== Leaf proteome response to water deficit in drought-sensitive popcorn line L61 (Zea mays var. everta) (1 to 153 of 306) ==

Plants of the drought-sensitive popcorn inbred line L61 were grown until grain filling. Water-stressed plants were held at 45% of lysimeter capacity for 10 days and compared with plants irrigated to full capacity. In this line, water deficit brought on early senescence, with chlorophyll loss and anthocyanin build-up. Leaf proteins were measured by label-free mass spectrometry.

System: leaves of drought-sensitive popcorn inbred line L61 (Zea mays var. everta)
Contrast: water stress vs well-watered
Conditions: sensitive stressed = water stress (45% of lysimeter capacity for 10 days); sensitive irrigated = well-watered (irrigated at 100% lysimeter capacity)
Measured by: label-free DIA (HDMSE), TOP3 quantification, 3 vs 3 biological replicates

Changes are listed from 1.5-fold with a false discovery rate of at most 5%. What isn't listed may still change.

Of 1731 proteins compared, 124 were higher and 182 lower in “sensitive stressed” than in “sensitive irrigated”.

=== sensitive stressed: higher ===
THI41, Thiamine thiazole synthase 1, chloroplastic [11×, q=0.0005]
NDHK, NAD(P)H-quinone oxidoreductase subunit K, chloroplastic [9.9×, q=0.001]
ZEAMMB73_Zm00001d045042, Sucrose synthase [7.5×, q=0.02]
THI42, Thiamine thiazole synthase 2, chloroplastic [5.9×, q=0.0009]
LOC100216729, Chlorophyll a-b binding protein, chloroplastic [5.5×, q=0.002]
LOC100285883, Carboxypeptidase [3.7×, q=0.02]
ZEAMMB73_Zm00001d032615, Protein TIC110 chloroplastic [3.6×, q=0.03]
LOC100192865, Proteasome subunit beta [3.5×, q=0.006]
LOC103634220, 17.4 kDa class I heat shock protein [3.4×, q=0.006]
LOC100282113, Adenine nucleotide alpha hydrolase-like superfamily protein [3.3×, q=0.006]
LOC103653431, Cell division control protein 48 homolog D [3.3×, q=0.04]
LOC100284394, Glutamate decarboxylase [3.1×, q=0.006]
ZEAMMB73_Zm00001d014290, Leucine aminopeptidase 2 chloroplastic [3×, q=0.003]
LOC100284615, Phospholipase C [2.8×, q=0.01]
LOC100282567, Eukaryotic translation initiation factor 6 [2.7×, q=0.03]
LOC103636016, Carbamoyl-phosphate synthase (glutamine-hydrolyzing) [2.7×, q=0.006]
ZEAMMB73_Zm00001d030009, Haloacid dehalogenase-like hydrolase domain-containing protein Sgpp [2.7×, q=0.006]
ZEAMMB73_Zm00001d052316, Ferritin [2.7×, q=0.04]
LOC100193235, Putative chaperone clbp family protein [2.5×, q=0.03]
ZEAMMB73_Zm00001d009594, Aspartic proteinase A1 [2.5×, q=0.01]
LOC542185, Chaperonin 60 subunit beta 2 chloroplastic [2.4×, q=0.01]
ZEAMMB73_Zm00001d006008, Heat shock protein 90-2 [2.4×, q=0.04]
A0A1X7YIG0, Uncharacterized protein [2.3×, q=0.006]
mbd106, Methyl binding domain106 [2.3×, q=0.05]
ZEAMMB73_Zm00001d037717, Heat shock 70 kDa protein 14 [2.3×, q=0.03]
ZEAMMB73_Zm00001d033338, NAD(P)-linked oxidoreductase superfamily protein [2.3×, q=0.007]
ZEAMMB73_Zm00001d052493, Aluminum induced protein with YGL and LRDR motifs [2.3×, q=0.02]
LOC100217168, GrpE protein homolog [2.3×, q=0.005]
ZEAMMB73_Zm00001d045577, 60S ribosomal protein L9-1 [2.2×, q=0.02]
LOC100283964, [Acyl-carrier-protein] S-malonyltransferase [2.2×, q=0.008]
A0A1X7YIH8, Uncharacterized protein [2.2×, q=0.006]
ZEAMMB73_Zm00001d006036, Heat shock 70 kDa protein 9 mitochondrial [2.1×, q=0.02]
ZEAMMB73_Zm00001d020732, Gibberellin receptor GID1L2 [2.1×, q=0.01]
ZEAMMB73_Zm00001d013505, Proteasome subunit beta [2.1×, q=0.007]
LOC103629384, Chaperonin 60 subunit beta 2 chloroplastic [2.1×, q=0.02]
LOC100192740, Phosphoglycerate mutase family protein [2×, q=0.02]
LOC100283382, Peroxidase [2×, q=0.02]
LOC100285226, 14-3-3-like protein [2×, q=0.05]
ZEAMMB73_Zm00001d014341, Peroxidase [2×, q=0.02]
A0A1X7YFH5, Uncharacterized protein [2×, q=0.02]
ZEAMMB73_Zm00001d031267, Aldolase-type TIM barrel family protein [2×, q=0.04]
ZEAMMB73_Zm00001d030149, ATP-dependent Clp protease proteolytic subunit [1.9×, q=0.04]
ZEAMMB73_Zm00001d028692, Glutathione S-transferase L2 chloroplastic [1.9×, q=0.02]
BX8, DIMBOA UDP-glucosyltransferase BX8 [1.9×, q=0.04]
LOC100193663, Malate dehydrogenase [1.8×, q=0.02]
LOC100192516, 60S ribosomal protein L3-1 [1.8×, q=0.03]
ZEAMMB73_Zm00001d007706, Heat shock 70 kDa protein 14 [1.8×, q=0.03]
ZEAMMB73_Zm00001d027876, Omega-amidase chloroplastic [1.8×, q=0.01]
ZEAMMB73_Zm00001d010251, Guanosine nucleotide diphosphate dissociation inhibitor [1.8×, q=0.01]

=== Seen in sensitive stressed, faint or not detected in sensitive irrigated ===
ZEAMMB73_Zm00001d049694, Ribosome-recycling factor, chloroplastic [3/3 replicates]
ZEAMMB73_Zm00001d036835, Peroxidase [3/3 replicates]
ZEAMMB73_Zm00001d030725, Heat shock protein 70 [3/3 replicates]
LOC103646784, Natterin-4 [3/3 replicates]
ZEAMMB73_Zm00001d014957, Translationally-controlled tumor protein-like protein [3/3 replicates]
ZEAMMB73_Zm00001d004123, Lactoylglutathione lyase [3/3 replicates]
LOC100282843, GTP-binding nuclear protein [3/3 replicates]
LOC100272256, Pyruvate dehydrogenase E1 component subunit alpha [3/3 replicates]
LOC100285364, Ribonucleoprotein A [3/3 replicates]
ZEAMMB73_Zm00001d043086, Phosphoglycerate mutase (2,3-diphosphoglycerate-independent) [3/3 replicates]
ZEAMMB73_Zm00001d009552, Ubiquitin-conjugating enzyme E2 36 [3/3 replicates]
ZEAMMB73_Zm00001d047797, UDP-glucuronic acid decarboxylase 5 [3/3 replicates]
ZEAMMB73_Zm00001d019062, Plasma membrane ATPase [3/3 replicates]
ZEAMMB73_Zm00001d018542, DEAD-box ATP-dependent RNA helicase 34 [3/3 replicates]
LOC100282981, Glyceraldehyde-3-phosphate dehydrogenase [3/3 replicates]
ZEAMMB73_Zm00001d020342, Elongation factor 2 [3/3 replicates]
ZEAMMB73_Zm00001d022383, L-ascorbate peroxidase [3/3 replicates]
ZEAMMB73_Zm00001d019266, Glucose-1-phosphate adenylyltransferase [3/3 replicates]
ZEAMMB73_Zm00001d007691, Alpha-galactosidase [3/3 replicates]
ZEAMMB73_Zm00001d039849, Cell division control protein 48 homolog E [3/3 replicates]
ZEAMMB73_Zm00001d033552, ATPase 4 plasma membrane-type [3/3 replicates]
ZEAMMB73_Zm00001d048743, Fumarate hydratase 1 mitochondrial [3/3 replicates]
ZEAMMB73_Zm00001d031429, PfkB-like carbohydrate kinase family protein [3/3 replicates]
A0A1X7YIU4, tRNA-synt_1 domain-containing protein [3/3 replicates]
LOC100280306, Ornithine transcarbamylase [3/3 replicates]
LOC542072, Glucose-1-phosphate adenylyltransferase [3/3 replicates]
ZEAMMB73_Zm00001d051252, Chaperonin 60 subunit alpha 2 chloroplastic [3/3 replicates]
ZEAMMB73_Zm00001d052991, 60S ribosomal protein L11 [3/3 replicates]
ZEAMMB73_Zm00001d040509, Tubulin beta chain [3/3 replicates]
ZEAMMB73_Zm00001d052289, Pyruvate dehydrogenase1 [3/3 replicates]
LOC100273396, Actin-7 [3/3 replicates]
ZEAMMB73_Zm00001d002735, 40S ribosomal protein S7 [3/3 replicates]
LOC542396, Ypt homolog4 [3/3 replicates]

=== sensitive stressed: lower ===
LOC100280556, 60S ribosomal protein L27 [51×, q=0.006]
LOC100276690, 60S ribosomal protein L31 [35×, q=0.002]
ZEAMMB73_Zm00001d039772, Carboxypeptidase [21×, q=0.001]
LOC103640891, Photosystem I reaction center subunit N [15×, q=0.0009]
LOC100283825, 50S ribosomal protein L27 chloroplastic [15×, q=0.0009]
ZEAMMB73_Zm00001d031611, Ribosomal protein L17c [13×, q=0.01]
LOC100194153, 60S ribosomal protein L37a [13×, q=0.003]
ZEAMMB73_Zm00001d019312, Dirigent protein [12×, q=0.03]
LOC100193720, 40S ribosomal protein S25 [12×, q=0.002]
ZEAMMB73_Zm00001d052336, Peroxidase [11×, q=0.005]
LOC100284387, Chitinase [9.7×, q=0.005]
SODM1, Superoxide dismutase [9.3×, q=0.0005]
LOC100279351, Peroxidase [9.2×, q=0.006]
ZEAMMB73_Zm00001d039020, 60S ribosomal protein L18a-2 [9.2×, q=0.005]
RS4, 40S ribosomal protein S4 [9×, q=0.003]
ZEAMMB73_Zm00001d031701, 60S ribosomal protein L38 [8.9×, q=0.0009]
ZEAMMB73_Zm00001d044648, Non-reducing end alpha-L-arabinofuranosidase [8.3×, q=0.008]
LOC100283101, 60S ribosomal protein L18a [8×, q=0.004]
LOC100280657, 60S ribosomal protein L4-1 [7.4×, q=0.003]
RS11, 40S ribosomal protein S11 [7.3×, q=0.002]
LOC100382075, 60S ribosomal protein L4-1 [6.8×, q=0.001]
LOC541695, 60S ribosomal protein L23a [6.7×, q=0.004]
RR17, 30S ribosomal protein S17, chloroplastic [6.5×, q=0.008]
A0A3B6UA96, 30S ribosomal protein S19, chloroplastic [6.4×, q=0.005]
ZEAMMB73_Zm00001d013086, 40S ribosomal protein S18 [6.2×, q=0.002]
LOC100282418, 60S ribosomal protein L7a [6.1×, q=0.002]
RL10, 60S ribosomal protein L10 [6×, q=0.002]
rps7-ct, Ribosomal protein S7 [6×, q=0.002]
ZEAMMB73_Zm00001d035400, Cysteine-rich receptor-like protein kinase 10 [5.8×, q=0.006]
LOC100282330, 60S ribosomal protein L7-1 [5.8×, q=0.05]
ZEAMMB73_Zm00001d034790, 40S ribosomal protein S4 [5.7×, q=0.006]
LOC542726, 40S ribosomal protein S13 [5.7×, q=0.01]
LOC100194089, 60S ribosomal protein L17 [5.3×, q=0.05]
LOC100193892, 50S ribosomal protein L3-1 chloroplastic [5.3×, q=0.05]
AR4, Aldose reductase [5.3×, q=0.003]
LOC100280715, 40S ribosomal protein S28 [5.1×, q=0.002]
ZEAMMB73_Zm00001d034422, 40S ribosomal protein S18 [5×, q=0.01]
PSAN, Photosystem I reaction center subunit N, chloroplastic [5×, q=0.0009]
ZEAMMB73_Zm00001d031640, 60S ribosomal protein L7a [5×, q=0.002]
ZEAMMB73_Zm00001d034705, Uncharacterized protein [4.8×, q=0.002]
LOC542368, Glyceraldehyde-3-phosphate dehydrogenase GAPA1 chloroplastic [4.7×, q=0.002]
LOC100282862, 30S ribosomal protein S4, chloroplastic [4.7×, q=0.003]
ZEAMMB73_Zm00001d043465, 50S ribosomal protein L13 chloroplastic [4.6×, q=0.02]
LOC100285075, Ubiquitin-fold modifier 1 [4.5×, q=0.03]
ZEAMMB73_Zm00001d048021, Allene oxide synthase1 [4.5×, q=0.01]
LOC100191612, 60S ribosomal protein L6 [4.3×, q=0.04]
LOC100282547, 60S ribosomal protein L33-B [4.1×, q=0.03]
LOC100216896, 40S ribosomal protein S14 [4×, q=0.006]
ZEAMMB73_Zm00001d038841, Putative aldehyde dehydrogenase MIS1 [4×, q=0.002]
LOC100384355, Cytochrome b-c1 complex subunit 7 [4×, q=0.004]

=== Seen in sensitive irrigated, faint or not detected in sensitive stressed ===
LOC100501458, Histone H2B [3/3 replicates]
ZEAMMB73_Zm00001d010321, Pyruvate, phosphate dikinase [3/3 replicates]
A0A1X8LR70, Uncharacterized protein [3/3 replicates]
ZEAMMB73_Zm00001d038505, Peptidyl-prolyl cis-trans isomerase CYP37 chloroplastic [3/3 replicates]
LOC100192779, Plastocyanin [3/3 replicates]
ZEAMMB73_Zm00001d049500, 40S ribosomal protein S3-1 [3/3 replicates]
LOC100194360, S-adenosylmethionine synthase [3/3 replicates]
LOC100281971, 60S ribosomal protein L7-1 [3/3 replicates]
ZEAMMB73_Zm00001d049404, Putative glyoxalase family protein [3/3 replicates]
ZEAMMB73_Zm00001d034059, 60S ribosomal protein L13a-1 [3/3 replicates]
ZEAMMB73_Zm00001d019999, 40S ribosomal protein S4-3 [3/3 replicates]
ZEAMMB73_Zm00001d021965, Peroxidase [3/3 replicates]
ZEAMMB73_Zm00001d005974, Carboxypeptidase [3/3 replicates]
ZEAMMB73_Zm00001d008437, Protein MEI2-like 1 [3/3 replicates]
LOC103628533, Peroxidase [3/3 replicates]
ZEAMMB73_Zm00001d048689, AAA-type ATPase family protein [3/3 replicates]
ZEAMMB73_Zm00001d002426, Thylakoid lumenal 29 kDa protein chloroplastic [3/3 replicates]
ZEAMMB73_Zm00001d021908, Succinate--CoA ligase [3/3 replicates]
ZEAMMB73_Zm00001d012681, Adenylate kinase [3/3 replicates]
ZEAMMB73_Zm00001d022051, Peptidase M1 family protein [3/3 replicates]
ZEAMMB73_Zm00001d010157, Glucose-1-phosphate adenylyltransferase small subunit chloroplastic [3/3 replicates]

The thiamine thiazole synthases THI1, which respond to stress, increase strongly. So do many chaperones, including small and 70 kDa heat shock proteins, HSP90, ClpB and chloroplast chaperonin 60. Numerous cytosolic and chloroplast ribosomal proteins fall, pointing to lower protein synthesis capacity in senescing stressed leaves. Some of the largest folds involve low-abundance proteins near the detection limit, where label-free ratios are less precise.